# Mus musculus Thioredoxin (Txn) (entries 1 to 294 of 589)

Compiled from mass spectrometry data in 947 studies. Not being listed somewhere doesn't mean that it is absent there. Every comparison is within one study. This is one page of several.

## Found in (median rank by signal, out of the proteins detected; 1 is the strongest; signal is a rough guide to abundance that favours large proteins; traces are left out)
* small intestine  #13 of 5200 (3 studies, 3 to 190)
* pancreatic cancer organoids  #21 of 5100 (1 study)
* splenic red pulp macrophages  #28 of 6400 (1 study)
* peritoneal macrophages  #33 of 6800 (1 study)
* lung adenocarcinoma cells  #30 of 5500 (1 study)
* large intestine  #35 of 7300 (1 study)
* renal proximal tubule cells  #19 of 2000 (1 study)
* intestine  #34 of 6000 (4 studies, 23 to 230)
* Paneth cells  #30 of 4600 (1 study)
* colonic mucus  #18 of 1500 (1 study)
* forearm bone  #38 of 6400 (1 study)
* Paneth cells (Mus musculus with Salmonella enterica)  #34 of 4600 (1 study)
* activated T cells  #24 of 2300 (1 study)
* Hoxb8-derived macrophages  #38 of 5100 (2 studies, 34 to 42)
* paw skin  #47 of 6900 (2 studies, 42 to 52)
* pelvis  #46 of 6100 (1 study)
* Hoxb8 progenitor cells  #41 of 4800 (1 study)
* C2C12 myotubes  #42 of 3800 (3 studies, 37 to 300)
* pancreatic cancer cells  #58 of 7100 (1 study)
* pluripotent stem cells  #61 of 7000 (1 study)
* Hoxb8-derived neutrophils  #46 of 3900 (1 study)
* activated splenocytes  #54 of 5000 (1 study)
* alveolar macrophages  #49 of 4000 (1 study)
* C2C12 cells  #64 of 6100 (2 studies, 49 to 79)
* stomach  #72 of 7700 (3 studies, 71 to 180)
* intestinal organoids  #57 of 4600 (3 studies, 43 to 150)
* intestinal epithelial cells  #75 of 7300 (1 study)
* embryonic cerebral cortex  #70 of 6200 (2 studies, 46 to 95)
* gonadal white adipocytes  #80 of 7600 (1 study)
* macrophages  #70 of 5500 (2 studies, 28 to 110)
* calvaria  #64 of 4600 (1 study)
* pancreatic epithelial cells  #71 of 5400 (1 study)
* MutuDC cells  #80 of 6400 (1 study)
* AML12 cells  #64 of 4100 (3 studies, 63 to 180)
* mast cells  #84 of 6600 (1 study)
* liver sinusoidal endothelial cells  #86 of 6500 (1 study)
* Hepa 1-6 cells  #94 of 7800 (1 study)
* dorsal root ganglion  #96 of 7900 (3 studies, 61 to 1100)
* bEnd.3 cells  #80 of 5300 (2 studies, 61 to 99)
* bone marrow inflammatory monocytes  #90 of 6700 (1 study)
* bone marrow stromal cells  #32 of 800 (1 study)
* subcutaneous white adipose tissue  #89 of 6100 (3 studies, 83 to 100)
* spinal cord neural stem cells  #84 of 5400 (1 study)
* gonadal adipose tissue  #92 of 6400 (1 study)
* NIH-3T3 cells  #78 of 4100 (10 studies, middle half 55 to 130)
* calvarial osteoblasts  #85 of 4800 (1 study)
* IMG microglial cells  #110 of 7700 (2 studies, 75 to 140)
* ovary  #100 of 6900 (2 studies, 78 to 130)
* leukemia stem cells  #110 of 6100 (2 studies, 84 to 130)
* thymus  #120 of 7800 (3 studies, 64 to 500)
* cultured microglia  #120 of 7000 (1 study)
* marginal zone B cells  #96 of 4900 (1 study)
* ileum (Mus musculus with Schistosoma mansoni)  #45 of 1100 (1 study)
* colon  #80 of 3300 (12 studies, middle half 50 to 110)
* splenic marginal zone B cells  #97 of 4900 (1 study)
* colon (Mus musculus with Citrobacter rodentium)  #97 of 4700 (1 study)
* sciatic nerve  #110 of 5500 (6 studies, 99 to 2200)
* lung fibroblasts  #130 of 7100 (1 study)
* distal colon  #120 of 6000 (1 study)
* colon epithelial cells  #100 of 4700 (5 studies, 32 to 260)
* prostate  #88 of 3100 (2 studies, 83 to 92)
* ileum  #63 of 1600 (3 studies, 41 to 170)
* BV-2 cells  #120 of 6000 (5 studies, 16 to 1100)
* RAW264.7 cells  #120 of 4900 (5 studies, 63 to 480)
* MPC3 cells  #86 of 2500 (1 study)
* lung neutrophils  #110 of 4000 (2 studies, 92 to 120)
* saliva  #91 of 2700 (1 study)
* bone marrow  #92 of 2600 (5 studies, 71 to 180)
* bone marrow neutrophils  #110 of 4000 (3 studies, 100 to 290)
* femur  #110 of 3700 (2 studies, 42 to 180)
* NCU10K cells  #110 of 3600 (1 study)
* bone marrow-derived macrophages (Mus musculus with Mycobacterium avium)  #88 of 2100 (1 study)
* cecum  #120 of 4200 (1 study)
* tendon  #120 of 3600 (1 study)
* muscle-tendon junction  #110 of 3400 (1 study)
* hematopoietic progenitor cells  #160 of 6600 (1 study)
* Ba/F3 cells  #140 of 4900 (3 studies, 66 to 230)
* CD8+ T cells  #160 of 6500 (15 studies, middle half 92 to 270)
* C2C12 myoblasts  #83 of 1700 (1 study)
* RAW264.7 cells (Mus musculus with Streptococcus suis)  #110 of 2800 (1 study)
* peritoneal exudate cells  #140 of 4700 (1 study)
* Th2 cells  #170 of 7200 (2 studies, 96 to 250)
* jejunum  #140 of 4500 (4 studies, 31 to 230)
* adipose tissue  #170 of 6500 (1 study)
* neocortex  #150 of 5100 (1 study)
* spleen  #170 of 6300 (12 studies, middle half 110 to 220)
* muscle stem cells  #160 of 5900 (2 studies, 130 to 190)
* CGR8 cells  #170 of 6000 (1 study)
* mammary tumor cells  #120 of 2800 (2 studies, 84 to 150)
* natural killer cells  #150 of 4600 (2 studies, 99 to 200)
* LM3 cells  #170 of 5800 (1 study)
* neuroblastoma tumor  #210 of 8200 (2 studies, 73 to 340)
* pericytes  #160 of 5000 (1 study)
* Neuro-2a cells  #170 of 5200 (4 studies, 100 to 360)
* aorta  #120 of 2800 (6 studies, 72 to 490)
* brainstem  #170 of 5000 (2 studies, 130 to 210)
* immortalized bone marrow-derived macrophages  #160 of 4400 (5 studies, 11 to 410)
* hepatocytes  #150 of 3600 (6 studies, 20 to 630)
* MIN6 cells  #180 of 5600 (2 studies, 180 to 190)
* AML cells  #180 of 5600 (1 study)
* tear fluid  #91 of 1300 (2 studies, 79 to 100)
* CD4+ T cells  #200 of 6100 (9 studies, middle half 92 to 330)
* RIL-175 cells  #110 of 1900 (1 study)
* γδT17 cells  #200 of 6100 (1 study)
* kidney glomerulus  #250 of 8800 (1 study)
* Pfa1 cells  #170 of 4100 (1 study)
* 3T3-L1 adipocytes  #150 of 3000 (1 study)
* inhibitory forebrain neurons  #170 of 3800 (1 study)
* proximal colon  #220 of 5900 (1 study)
* iKras PDAC cells  #200 of 5100 (1 study)
* Renca cells  #86 of 920 (1 study)
* LLC cells  #210 of 5500 (1 study)
* neural progenitor cells  #140 of 2400 (3 studies, 100 to 380)
* small cell lung cancer cells  #220 of 5700 (1 study)
* intestinal crypts  #180 of 3800 (2 studies, 150 to 220)
* small intestine epithelium  #190 of 4200 (2 studies, 99 to 290)
* hepatoma cells  #280 of 8600 (1 study)
* cytotoxic T cells  #240 of 6600 (5 studies, 120 to 260)
* pancreatic islets  #230 of 5500 (7 studies, 60 to 700)
* skin fibroblasts  #220 of 5400 (1 study)
* embryonic fibroblasts  #220 of 4800 (26 studies, middle half 77 to 370)
* cortical thymic epithelial cells  #170 of 2900 (1 study)
* cancer-associated fibroblasts  #230 of 5500 (1 study)
* blood progenitor cells  #290 of 8300 (1 study)
* spleen T cells  #190 of 3300 (1 study)
* embryonic stem cells  #230 of 5000 (25 studies, middle half 190 to 370)
* cortical neurons  #240 of 5200 (8 studies, middle half 170 to 550)
* hypothalamus  #210 of 3900 (9 studies, middle half 200 to 330)
* spinal cord macrophages  #310 of 8400 (1 study)
* podocytes  #250 of 5500 (2 studies, 60 to 440)
* ear dermis  #150 of 2000 (1 study)
* skin  #180 of 2600 (4 studies, 69 to 520)
* back skin dermis  #150 of 1900 (1 study)
* pre-B cells  #190 of 3000 (2 studies, 67 to 320)
* astrocytes  #290 of 6800 (2 studies, 120 to 460)
* reprogrammed hepatocytes  #220 of 3800 (1 study)
* MEF cells  #250 of 5100 (1 study)
* fetal liver HSPCs  #220 of 3800 (1 study)
* lineage-negative bone marrow cells  #230 of 4000 (1 study)
* GT1-7 cells  #220 of 3700 (1 study)
* primary myoblasts  #260 of 5000 (2 studies, 92 to 430)
* glomerulus  #240 of 4200 (5 studies, 110 to 630)
* lung  #260 of 5000 (21 studies, middle half 85 to 400)
* feces  #120 of 990 (1 study)
* peritoneal mast cells  #260 of 4700 (1 study)
* neural stem cells  #230 of 3600 (4 studies, 89 to 970)
* right ventricle  #270 of 4800 (4 studies, 210 to 370)
* kidney  #280 of 5100 (26 studies, middle half 200 to 360)
* cornea (Mus musculus with Homo sapiens)  #110 of 830 (1 study)
* osteoclasts  #230 of 3400 (1 study)
* cerebellum  #240 of 3500 (12 studies, middle half 170 to 370)
* bone marrow-derived macrophages  #240 of 3600 (13 studies, middle half 110 to 420)
* liver-recruited macrophages  #270 of 4600 (1 study)
* peripheral nerve  #220 of 2900 (1 study)
* anterior presomitic mesoderm  #350 of 7500 (1 study)
* skeletal muscle  #230 of 3200 (17 studies, middle half 170 to 370)
* left ventricle  #290 of 4700 (6 studies, 220 to 830)
* intestinal dendritic cells  #100 of 580 (1 study)
* microglia  #320 of 5600 (10 studies, middle half 240 to 450)
* hippocampal neurons  #360 of 7300 (2 studies, 210 to 520)
* somites  #370 of 7500 (1 study)
* cardiac outflow tract  #340 of 6200 (1 study)
* LSK hematopoietic stem and progenitor cells  #170 of 1500 (1 study)
* induced regulatory T cells  #260 of 3800 (1 study)
* seminal vesicle fluid  #98 of 530 (2 studies, 94 to 100)
* cortical cultures (Mus musculus with Human alphaherpesvirus 1)  #280 of 4100 (1 study)
* liver  #290 of 4500 (95 studies, middle half 120 to 600)
* preosteoclasts  #320 of 5600 (1 study)
* preMegE bone marrow progenitors  #290 of 4200 (1 study)
* activated B cells  #390 of 7800 (2 studies, 350 to 440)
* kidney tubules  #350 of 6100 (2 studies, 260 to 440)
* immortalized macrophages  #320 of 4900 (1 study)
* posterior presomitic mesoderm  #390 of 7400 (1 study)
* cecal submucosal edema  #200 of 2100 (1 study)
* T-cell blasts  #300 of 4100 (1 study)
* cortico-hippocampal neurons  #280 of 3800 (1 study)
* T cells  #330 of 5100 (4 studies, 44 to 790)
* glomerular endothelial cells  #300 of 4000 (1 study)
* brain endothelial cells  #310 of 4300 (5 studies, 75 to 510)
* spinal cord stem cell cultures  #330 of 4900 (1 study)
* cortical projection neurons  #180 of 1400 (1 study)
* glomeruli  #470 of 9700 (1 study)
* colon epithelium (Mus musculus with Citrobacter rodentium)  #380 of 6300 (1 study)
* flexor digitorum brevis muscle  #200 of 1700 (1 study)
* cortical cultures  #250 of 2700 (2 studies)
* gastrocnemius muscle  #270 of 3100 (6 studies, 190 to 440)
* brown adipose tissue  #330 of 4300 (11 studies, middle half 230 to 680)
* epididymal white adipose tissue  #350 of 4800 (5 studies, 78 to 620)
* gastruloids  #360 of 5000 (1 study)
* bone marrow-derived dendritic cells  #270 of 2900 (2 studies, 200 to 340)
* tenocytes  #400 of 6200 (1 study)
* soleus muscle  #300 of 3500 (8 studies, middle half 250 to 460)
* cortex  #300 of 3400 (4 studies, 150 to 600)
* quadriceps muscle  #290 of 3100 (3 studies, 110 to 480)
* muscle satellite cells  #270 of 2700 (1 study)
* lymph node T cells  #440 of 7000 (1 study)
* hippocampal CA pyramidal cell layer  #330 of 3800 (1 study)
* spinal cord  #310 of 3300 (5 studies, 140 to 440)
* dentate gyrus granule cell layer  #330 of 3700 (1 study)
* lung tumor-derived cells  #230 of 1800 (1 study)
* KPK cells  #330 of 3700 (1 study)
* mini-oocytes  #430 of 6000 (1 study)
* colon tuft cells  #160 of 830 (1 study)
* pancreas  #470 of 7000 (3 studies, 290 to 520)
* cornea  #180 of 1000 (2 studies, 96 to 270)
* sublingual gland  #360 of 3900 (1 study)
* fibroblasts  #470 of 6400 (2 studies, 270 to 670)
* rectus femoris muscle  #310 of 2700 (1 study)
* amniotic fluid  #140 of 530 (1 study)
* intestinal villus  #190 of 1000 (1 study)
* naive CD8+ T cells  #410 of 4700 (2 studies, 370 to 460)
* cerebrospinal fluid  #260 of 1900 (4 studies, 200 to 440)
* extensor digitorum longus muscle  #350 of 3400 (2 studies, 240 to 460)
* B cells  #470 of 6000 (3 studies, 160 to 700)
* bone marrow pro/pre-B cells  #390 of 4200 (1 study)
* embryo head  #520 of 7400 (1 study)
* retinal progenitor cells  #420 of 4700 (1 study)
* preCFU-E bone marrow progenitors  #410 of 4400 (1 study)
* submandibular gland  #380 of 3900 (1 study)
* colon enterocytes  #240 of 1500 (1 study)
* thoracic aorta  #410 of 4400 (2 studies, 330 to 490)
* bone marrow monocytes  #400 of 4100 (1 study)
* colon secretory progenitor cells  #210 of 1100 (1 study)
* corpus callosum  #450 of 5100 (2 studies, 380 to 520)
* aortic root  #310 of 2400 (1 study)
* seminal vesicle  #150 of 560 (1 study)
* mIMCD-3 cells  #450 of 5100 (2 studies, 180 to 730)
* BMA3.1A7 cells  #470 of 5500 (1 study)
* E0771 cells  #490 of 6000 (1 study)
* colon crypt stem cells  #260 of 1600 (1 study)
* cerebral cortex  #440 of 4800 (14 studies, middle half 290 to 580)
* ML-1 cells  #550 of 7000 (1 study)
* neural retina  #530 of 6200 (2 studies, 430 to 620)
* bone marrow-derived dendritic cells (Mus musculus with Murine coronavirus)  #340 of 2600 (1 study)
* lens  #370 of 3100 (2 studies, 340 to 410)
* colon absorptive progenitor cells  #270 of 1600 (1 study)
* heart  #400 of 3400 (36 studies, middle half 260 to 560)
* EpH4 cells  #290 of 1800 (1 study)
* mesangial cells  #410 of 3500 (1 study)
* brain  #490 of 5000 (45 studies, middle half 290 to 820)
* spleen B cells  #540 of 5900 (2 studies, 360 to 720)
* intestinal crypt (Paneth cell-enriched)  #220 of 1000 (1 study)
* primary neurons  #510 of 5000 (2 studies, 250 to 770)
* B16 cells  #540 of 5600 (1 study)
* visceral adipose tissue  #570 of 6300 (2 studies, 390 to 760)
* bronchoalveolar lavage fluid  #240 of 1100 (3 studies, 57 to 310)
* hippocampus  #470 of 4200 (45 studies, middle half 310 to 740)
* J774A.1 cells  #580 of 5900 (1 study)
* heart left ventricle  #400 of 2900 (7 studies, 280 to 2000)
* Hoxb8-FL cells  #380 of 2600 (1 study)
* prefrontal cortex  #570 of 5600 (4 studies, 240 to 1500)
* B16-F10 cells  #660 of 7400 (1 study)
* striatum  #520 of 4600 (10 studies, middle half 300 to 990)
* blood myeloid cells  #600 of 6000 (1 study)
* heart infarct border zone  #420 of 2900 (1 study)
* cortical GFP-negative cells  #500 of 3900 (2 studies, 320 to 680)
* Pfa1 embryonic fibroblasts  #350 of 1900 (1 study)
* kidney cortex  #330 of 1700 (2 studies, 230 to 430)
* small mesenteric artery  #260 of 1100 (1 study)
* testis  #600 of 5500 (8 studies, middle half 250 to 740)
* blood plasma (Mus musculus with Candida albicans)  #170 of 450 (1 study)
* circle of Willis  #510 of 4000 (1 study)
* tail tendon  #400 of 2300 (1 study)
* head  #650 of 5800 (1 study)
* motor cortex  #390 of 2100 (1 study)
* spermatogonia  #670 of 5900 (2 studies, 660 to 680)
* tibialis anterior muscle  #380 of 1900 (4 studies, 270 to 470)
* intestinal juice  #170 of 360 (1 study)
* blastocyst  #560 of 4200 (5 studies, 370 to 2400)
* mammary xenograft tumor (Homo sapiens with Mus musculus)  #800 of 8100 (1 study)
* muscle  #530 of 3500 (2 studies, 440 to 610)
* reticulocytes  #400 of 2000 (1 study)
* PMJ2-R cells  #170 of 370 (1 study)
* middle cerebral artery  #300 of 1100 (1 study)
* gonadal white adipose tissue  #290 of 1000 (1 study)
* splenic CD4+ T cells  #370 of 1700 (1 study)
* kidney medullary cells  #590 of 4200 (1 study)
* alveolar type 2 cells  #560 of 3700 (1 study)
* cochlea  #330 of 1300 (1 study)
* blood plasma  #270 of 840 (7 studies, 150 to 390)
* urine  #230 of 610 (5 studies, 160 to 320)
* kidney abscess (Mus musculus with Staphylococcus aureus)  #430 of 2100 (1 study)
* superior mesenteric artery  #470 of 2400 (1 study)
* right atrium  #710 of 5500 (2 studies, 330 to 1100)
* thalamus  #900 of 8800 (1 study)
* lens fiber cells  #460 of 2300 (1 study)
* synovial fluid  #430 of 2000 (1 study)
* forebrain  #670 of 4700 (2 studies, 510 to 840)
* MH22a cells  #800 of 6300 (1 study)
* left atrium  #730 of 5300 (2 studies, 300 to 1200)
* hematopoietic stem cells  #400 of 1500 (3 studies, 150 to 680)
* blood basophils  #630 of 3700 (1 study)
* periodontal ligament  #240 of 500 (1 study)
* trachea  #390 of 1300 (1 study)